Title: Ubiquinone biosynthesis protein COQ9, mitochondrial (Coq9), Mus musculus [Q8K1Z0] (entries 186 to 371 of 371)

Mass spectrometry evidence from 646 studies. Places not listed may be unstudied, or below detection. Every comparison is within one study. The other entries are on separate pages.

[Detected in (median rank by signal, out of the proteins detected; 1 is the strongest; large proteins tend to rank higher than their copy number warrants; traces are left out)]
NIH-3T3 cells | #2800 of 4600 (4 studies, 2600 to 4300)
Hoxb8 progenitor cells | #2900 of 4800 (1 study)
embryonic fibroblasts | #3500 of 6700 (13 studies, middle half 2500 to 3800)
glomeruli | #4200 of 9700 (1 study)
hippocampal graft (Homo sapiens with Mus musculus) | #3700 of 7600 (1 study)
lymph node T cells | #3600 of 7000 (1 study)
MIN6 cells | #3200 of 5600 (2 studies, 1900 to 4600)
gastruloids | #3100 of 5000 (1 study)
Hepa 1-6 cells | #3400 of 6100 (2 studies, 2800 to 4100)
lung fibroblasts | #3700 of 7100 (1 study)
Paneth cells | #3000 of 4600 (1 study)
AML cells | #3300 of 5600 (1 study)
ML-1 cells | #3700 of 7000 (1 study)
calvaria | #3000 of 4600 (1 study)
neural retina | #3300 of 5300 (1 study)
J774A.1 cells | #3500 of 5900 (1 study)
cortical neurons (Mus musculus with West Nile virus) | #3200 of 4800 (1 study)
immortalized macrophages | #3200 of 4900 (1 study)
calvarial osteoblasts | #3200 of 4800 (1 study)
bEnd.3 cells | #3500 of 5600 (1 study)
mIMCD-3 cells | #3300 of 5100 (2 studies, 3200 to 3400)
mammary xenograft tumor (Homo sapiens with Mus musculus) | #4400 of 8100 (1 study)
pancreatic cancer organoids | #3500 of 5100 (1 study)
N9 microglia | #3900 of 6300 (1 study)
small cell lung cancer cells | #3800 of 5700 (1 study)
Th2 cells | #4200 of 7200 (2 studies, 3600 to 4900)
embryonic cerebral cortex | #3900 of 6200 (2 studies, 3600 to 4300)
spinal cord macrophages | #4700 of 8400 (1 study)
cytotoxic T cells | #4200 of 6700 (4 studies, 3500 to 4400)
spleen B cells | #3900 of 5900 (2 studies, 3400 to 4500)
mast cells | #4300 of 6600 (1 study)
bone marrow inflammatory monocytes | #4400 of 6700 (1 study)
bone marrow-derived macrophages | #4300 of 6400 (4 studies, 1900 to 4500)
cortical astrocytes | #4500 of 6500 (1 study)
anterior presomitic mesoderm | #4900 of 7500 (1 study)
somites | #5000 of 7500 (1 study)
posterior presomitic mesoderm | #5000 of 7400 (1 study)

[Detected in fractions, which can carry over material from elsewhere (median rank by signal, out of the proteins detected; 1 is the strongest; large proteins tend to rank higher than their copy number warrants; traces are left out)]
skeletal muscle, mitochondria | #76 of 800 (2 studies, 76 to 77)
triceps brachii muscle, soluble fraction | #78 of 720 (1 study)
heart, mitochondria | #120 of 990 (14 studies, middle half 94 to 170)
heart, membranes | #240 of 3800 (2 studies, 230 to 260)
heart, decellularized extracellular matrix | #240 of 2600 (1 study)
brown adipocytes, mitochondria | #270 of 3200 (1 study)
kidney, mitochondria | #190 of 1600 (1 study)
brown adipose tissue, mitochondria | #170 of 1100 (7 studies, 100 to 240)
skeletal muscle, soluble fraction | #300 of 3100 (1 study)
kidney tubular epithelial cells, mitochondria | #280 of 1400 (1 study)
liver, mitochondria | #320 of 1800 (6 studies, 240 to 470)
kidney, nuclear extract | #730 of 7200 (1 study)
skeletal muscle, integral membranes | #290 of 1100 (1 study)
dental epithelium, nucleus | #470 of 2000 (1 study)
brain, mitochondria | #560 of 2700 (2 studies, 410 to 700)
liver, membranes | #640 of 3500 (1 study)
hippocampus, synaptosomes | #700 of 4000 (4 studies, 400 to 1200)
liver, cytoplasm | #960 of 6600 (1 study)
skeletal muscle, insoluble fraction | #520 of 1800 (1 study)
gastrocnemius muscle, soluble fraction | #810 of 4300 (1 study)
cerebral cortex, synaptosomes | #1100 of 8100 (1 study)
heart left ventricle, soluble fraction | #810 of 3800 (1 study)
cerebellum, synaptic membranes | #760 of 3000 (1 study)
prefrontal cortex, synaptic membranes | #790 of 3100 (1 study)
striatum, synaptosomes | #1400 of 7800 (1 study)
bone marrow, membranes | #1500 of 8500 (1 study)
pluripotent stem cells, chromatin | #1400 of 5600 (1 study)
small intestinal epithelial cells, membranes | #1500 of 6400 (1 study)
C2C12 cells, cytoplasm | #1900 of 6900 (1 study)
brain microvessels, microvascular fragments | #2200 of 9100 (1 study)
gonadal white adipocytes, culture medium | #2000 of 6900 (1 study)
cerebral cortex, synaptoneurosomes | #2400 of 8600 (1 study)

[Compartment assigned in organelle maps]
mitochondrion | cortical neurons, kidney, liver, tibialis anterior muscle, E14TG2a cells

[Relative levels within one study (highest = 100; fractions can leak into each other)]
heart mitochondria 100, brown adipose tissue mitochondria 42, liver mitochondria 24, kidney mitochondria 21
right ventricle 100, left ventricle 75, left atrium 40, right atrium 34
liver 100, kidney 90, brain 53
kidney 100, lung 15, thymus 13, spleen 5
BV-2 cells 100, microglia 36, cultured microglia 3
kidney 100, liver 75, brain 40
heart 100, skeletal muscle 35, kidney 15, brain 8, down to lung 1
dorsal spinal cord 100, sciatic nerve 38, dorsal root ganglion 30, paw skin 18
fractions of 4T1 cells: motile vesicles 100, blebbisomes 28, 2800 g pellet 19, large extracellular vesicles 4, down to small extracellular vesicles 1

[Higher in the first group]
quizartinib (24 h) vs untreated [mouse Ba/F3 cells expressing FLT3-ITD with the insertion in the juxtamembrane domain]: 1.6-fold (n=4)
4 weeks vs 1 week of age [brain of C57BL/6J mice]: 3.4-fold (n=9)
Igf2 GGCT motif deletion vs wild type [C2C12 mouse myoblast cell lysates]: 2.6-fold
Clpp knockout vs control, both with non-targeting siRNA [immortalized mouse embryonic fibroblasts]: quantified only in CLPP KO (n=3)
Clpp knockout plus Lonp1 knockdown vs control [immortalized mouse embryonic fibroblasts]: quantified only in CLPP KO + LONP1 KD (n=3)
XO vs XX wild type [female 1.8 XX mouse embryonic stem cells]: 1.8-fold (n=6)
Klhl13 and Dusp9 heterozygous deletion vs XX wild type [female 1.8 XX mouse embryonic stem cells]: 1.8-fold (n=6)
differentiated enterocyte-like state (Wnt inhibition with IWP-2) vs crypt-like state (Wnt stimulation with CHIR99021) [mini-gut organoids grown from mouse Lgr5+ intestinal stem cells in Matrigel]: 2.4-fold (n=3)
differentiated (Wnt inhibition, IWP-2) vs crypt-like (Wnt stimulation, CHIR99021) [mini-gut organoids grown in Matrigel from mouse Lgr5+ intestinal stem cells]: 2.4-fold (n=3)
Foxn1 overexpression vs GFP control, both in hypoxia [cultured mouse keratinocytes co-cultured with dermal fibroblasts]: 1.7-fold
4 weeks vs 1 week of age [kidney of C57BL/6J mice]: 3.3-fold (n=10)
NPLC0393 vs no NPLC0393, both with CCl4 [liver of male C57BL/6 mice]: 1.4-fold (n=3)
4 weeks vs 1 week of age [liver of C57BL/6J mice]: 2-fold (n=10)
liver-specific Lonp1 knockout vs wild type [liver of mice]: 1.9-fold (n=3)
Ndufs4 knockout vs non-targeting control [allograft tumors of mouse melanoma cells grown in C57BL/6 mice]: 2.8-fold (n=4)
Mettl9 knockout vs wild type [neural stem cells differentiated in culture from mouse E14 embryonic stem cells]: quantified only in Mettl9 KO (n=3)
anti-IL-17RA antibody vs vehicle gel, both with imiquimod [back skin of adult mice]: 1.6-fold (n=6)
zygotene vs leptotene spermatocytes [sorted male germ cells from mouse testis]: 1.6-fold (n=3)
cold (5 °C) vs thermoneutral (30 °C), 3 weeks [subcutaneous white adipose tissue of male C57BL/6J mice]: 3.7-fold (n=5)
Mov10l1 conditional knockout vs littermate control [testes of adult mice]: 2.1-fold (n=5)

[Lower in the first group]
Lactobacillus reuteri lysate vs untreated, day 8 of differentiation [3T3-L1 adipocytes differentiated in culture]: 1.6-fold (n=4)
LPS + IL-4 stimulation vs naive [primary B cells from mouse lymph nodes, activated in culture]: 2.2-fold (n=3)
activated vs naive [primary B cells from mouse lymph nodes]: 1.8-fold (n=3)
LPS and IL-4 (24 h) vs naive [CD19+ B cells sorted from lymph nodes of adult C57BL/6 mice]: 2.8-fold (n=3)
anti-IgM (40 h) vs naive [B cells purified from lymph nodes of adult C57BL/6 mice]: 1.5-fold (n=3)
anti-IgM + anti-CD40 (40 h) vs naive [B cells purified from lymph nodes of adult C57BL/6 mice]: 1.7-fold (n=3)
mTOR inhibitor (2 days) vs normal E4.5 [single pre-implantation mouse embryos]: 1.7-fold (n=5)
mTOR inhibitor (5 days) vs normal E4.5 [single pre-implantation mouse embryos]: 2.1-fold (n=4)
Compound 27 Elovl1 inhibitor (5 days) vs vehicle [cytoplasmic fraction of bone marrow cells from INR leukemic mice co-cultured with bone marrow endothelial cells]: 2.1-fold (n=3)
cold (6 °C) for 3 days vs thermoneutrality (30 °C) [crude mitochondrial fraction from brown adipose tissue of adult mice]: 1.9-fold (n=3)
cold (6 °C) for 7 days vs thermoneutrality (30 °C) [crude mitochondrial fraction from brown adipose tissue of adult mice]: 2.2-fold (n=3)
Psme3 siRNA vs control luciferase siRNA [mouse C2C12 myoblast cells]: 1.8-fold (n=2)
CD3/CD28 stimulation for 48 h vs not stimulated, Foxk1 knockout [CD8+ T cells from wild-type mice]: 2-fold (n=4)
wild-type C. rodentium-attached cells (6 dpi) vs uninfected [EpCAM+ colonic epithelial cells sorted from distal colon of C57BL/6 mice]: 1.4-fold (n=3)
CRM12 C. rodentium-attached cells (6 dpi) vs uninfected [EpCAM+ colonic epithelial cells sorted from distal colon of C57BL/6 mice]: 1.4-fold (n=3)
Usp30 knockout vs wild type, IL-2 maintained [in vitro activated cytotoxic T lymphocytes from mouse, maintained in IL-2]: 21-fold (n=4)
Usp30 knockout vs wild type, both restimulated with anti-CD3 for 4.5 h [in vitro activated cytotoxic T lymphocytes from mouse, maintained in IL-2]: 8.2-fold (n=4)
Usp30 knockout vs wild type, both restimulated with anti-CD3 for 4.5 h plus cycloheximide [in vitro activated cytotoxic T lymphocytes from mouse, maintained in IL-2]: 19-fold (n=4)
epiblast-like cells (48 h differentiation) vs naive embryonic stem cells, both wild type [epiblast-like cells differentiated for 48 h from mouse J1 embryonic stem cells vs naive mouse J1 embryonic stem cells cultured in 2i/LIF]: 1.7-fold (n=3)
8 weeks high-fat diet vs 8 weeks regular chow [epididymal visceral white adipose tissue of mice]: 2.3-fold (n=5)
4 weeks high-fat diet then 4 weeks chow vs 8 weeks regular chow [epididymal visceral white adipose tissue of mice]: 1.6-fold (n=5)
48 h vs 0 h [mouse embryonic stem cell-derived gastruloids]: 1.8-fold (n=3)
72 h vs 0 h [mouse embryonic stem cell-derived gastruloids]: 1.8-fold (n=3)
120 h vs 0 h [mouse embryonic stem cell-derived gastruloids]: 1.5-fold (n=3)
intermittent time-restricted feeding vs ad libitum feeding, in wild type [mitochondria isolated from hearts of mice]: 1.6-fold (n=4)
Ssbp1 knockout vs control [ultrapure mitochondria isolated from hearts of 11-week-old mice]: 1.6-fold (n=5)
Ssbp1 knockout vs control [ultrapure mitochondria isolated from hearts of 17-week-old mice]: 2-fold (n=5)
heterozygous Chchd10 mutant knock-in vs wild type [heart tissue of mice]: 2.6-fold (n=4)
cardiac-specific Cox10 knockout vs wild type [heart of young mice]: 1.8-fold (n=5)
Oma1 knockout vs wild-type Oma1, both with cardiac Cox10 knockout [heart of young mice]: 1.6-fold (n=5)
Polrmt knockout vs control [Percoll-purified mitochondria from hearts of mice]: 1.5-fold (n=9)
Tfam knockout vs control [Percoll-purified mitochondria from hearts of mice]: 1.8-fold (n=2)
Mterf4 knockout vs control [Percoll-purified mitochondria from hearts of mice]: 3.2-fold (n=4)
Lrpprc knockout vs control [Percoll-purified mitochondria from hearts of mice]: 2.1-fold (n=3)
Twnk knockout vs control [Percoll-purified mitochondria from hearts of mice]: 1.6-fold (n=3)
Barth syndrome model vs wild type, both given solvent [heart tissue of mice]: 2.6-fold (n=3)
AAV wild-type Rbm20 vs PBS, in wild-type mice [hearts of mice]: 1.5-fold (n=4)
Rbm20-R636Q homozygous (DCM) vs wild type, both given PBS [hearts of mice]: 1.4-fold (n=4)
Taz knockout vs wild type, both on regular chow [heart of mice fed regular chow or nicotinamide riboside chow]: 2.2-fold (n=6)
Rbm20 R636Q knock-in vs wild type [NP-40 soluble fraction of left ventricles of 14-17 week old mice]: 1.3-fold (n=6)
Pam3CSK4 priming then transfected lipid IVa vs untreated [immortalized bone-marrow-derived macrophages from mice]: quantified only in Untreated (n=3)
wild-type Citrobacter rodentium infection vs uninfected [intestinal epithelial cells isolated from the colon of mice]: 1.3-fold (n=2)
unilateral ureteral obstruction vs sham operation [kidney of adult mice]: 19-fold (n=5)
liver-specific Uox knockout vs control [kidney of mice with hepatocyte-specific Uox deletion and control mice]: 1.7-fold (n=6)
high-fat diet, L-NAME and chronic hypoxia vs standard chow diet [left ventricle of adult mice]: 1.5-fold (n=5)
DEN-induced tumor vs nontumor tissue of DEN-treated mice [mitochondria isolated from liver of adult C3H/HeJ mice]: 1.7-fold (n=9)
Apc/Smad4 intestinal cancer cachexia vs wild-type littermates, females [liver of C57BL/6N-background mice]: 1.4-fold (n=2)
Apc/Smad4 intestinal cancer cachexia vs wild-type littermates, males [liver of C57BL/6N-background mice]: 1.5-fold (n=2)
SEKI melanoma xenograft cachexia vs tumour-free controls, females [liver of BALB/c nude mice]: 1.5-fold (n=2)
MYC-driven hepatocellular carcinoma (MYC on) vs normal liver (MYC off) [liver of LAP-tTA/tetO-MYC mice]: 2.2-fold (n=9)
advanced NASH (fibrotic) vs normal [liver of mice]: 1.6-fold (n=8)
C26 tumour-bearing cachexia vs PBS control, both vehicle-treated [liver of adult male CD2F1 mice]: 1.6-fold (n=4)
450 mOsm/l medium vs 350 mOsm/l control, both at 37 °C [quiescent primary lung fibroblasts from mice, grown to confluence in culture]: 1.4-fold (n=2)
low arginine vs normal arginine medium, both with DMSO [mouse MBEC4 brain microvascular endothelial cells]: 1.6-fold (n=3)
low arginine vs normal arginine medium, both with GCN2iB [mouse MBEC4 brain microvascular endothelial cells]: 1.7-fold (n=3)
postnatal day 5 vs day 2 [oocytes isolated from mouse ovaries]: 2.6-fold (n=6)
24 h 2D culture of primary hepatocytes vs whole liver [primary hepatocytes isolated from liver of adult male C57BL/6NTac mice and 2D-cultured vs liver of adult male C57BL/6NTac mice]: 1.5-fold (n=8)
Pkp2 conditional knockout vs control [right ventricle of mice]: 1.6-fold (n=5)
high-fat diet, L-NAME and chronic hypoxia vs standard chow diet [right ventricle of adult mice]: 1.7-fold (n=4)
chronic hypoxia vs standard chow diet (normoxia) [right ventricle of adult mice]: 1.6-fold (n=4)
chronic hypoxia added to high-fat diet and L-NAME vs high-fat diet and L-NAME alone [right ventricle of adult mice]: 1.6-fold (n=5)
homozygous R349P desmin knock-in vs wild type, type I fibers [laser-microdissected type I fibers of soleus and tibialis anterior muscle from mice]: 4.2-fold (n=3)
homozygous R349P desmin knock-in vs wild type, type IIa fibers [laser-microdissected type IIa fibers of soleus and tibialis anterior muscle from mice]: 2.1-fold (n=3)

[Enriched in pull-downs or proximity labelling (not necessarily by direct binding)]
Twinkle-K320E-APEX2 vs empty vector [APEX2 proximity-labelling streptavidin pull-downs from mouse C2C12 myoblasts]: quantified only in K320E-APEX2 (n=3)

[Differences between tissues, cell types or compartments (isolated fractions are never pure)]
MoVes vs small EVs [extracellular vesicles from mouse 4T1 breast cancer cells]: 330-fold higher (n=3)
MoVes vs large EVs [extracellular vesicles from mouse 4T1 breast cancer cells]: 22-fold higher (n=3)
isolated brain endothelial cells vs full brain tissue [Mus musculus]: 1.8-fold lower (n=4)
dorsal spinal cord vs dorsal root ganglia [Mus musculus]: 3.3-fold higher (n=6)
heart vs brown adipose tissue [Mus musculus mitochondria]: 2.3-fold higher (n=5)
heart vs skeletal muscle mitochondria, fed [Mus musculus mitochondria]: 1.6-fold lower (n=5)
kidney vs brain [Mus musculus]: 1.7-fold higher (n=2)
kidney vs brain [Mus musculus]: 2.4-fold higher (n=2)
kidney vs liver, ZT4 [Mus musculus nuclear extract]: 6.5-fold higher (n=3)
kidney vs liver, ZT7 [Mus musculus nuclear extract]: 4.5-fold higher (n=3)
left atrium vs left ventricle [heart tissue of mice]: 1.8-fold lower (n=3)
liver vs heart [Mus musculus mitochondria]: 4-fold lower (n=5)
lobule layer 8 vs lobule layer 1 [hepatocytes sorted by CD73 and E-cadherin from mouse liver]: 1.5-fold higher (n=5)
liver vs brain [Mus musculus]: 1.9-fold higher (n=2)
liver vs brain [Mus musculus]: 1.8-fold higher (n=2)
lung vs kidney [Mus musculus]: 7.7-fold lower (n=3)
lung vs liver [Mus musculus membranes]: 2.3-fold lower (n=3)
lung vs liver, ZT7 [Mus musculus nuclear extract]: 2.1-fold lower (n=3)
lung vs liver, ZT10 [Mus musculus nuclear extract]: 8.5-fold lower (n=3)
nucleus vs whole cell input [mouse neural stem cells]: 1.5-fold lower (n=4)
right atrium vs right ventricle [heart tissue of mice]: 2.8-fold lower (n=3)

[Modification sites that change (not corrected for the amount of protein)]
S81 phosphorylation (Q8K1Z0): chronic insulin vs untreated, both insulin-stimulated [mouse 3T3-L1 adipocytes differentiated in culture]: 1.9-fold higher (n=4)
S81 phosphorylation (Q8K1Z0): hepatocyte Lkb1 knockout vs wild type, fasted [liver of adult male fasted mice with inducible hepatocyte-specific Lkb1 deletion or Cre-negative Lkb1 flox littermate controls]: quantified only in WT fasted (n=4)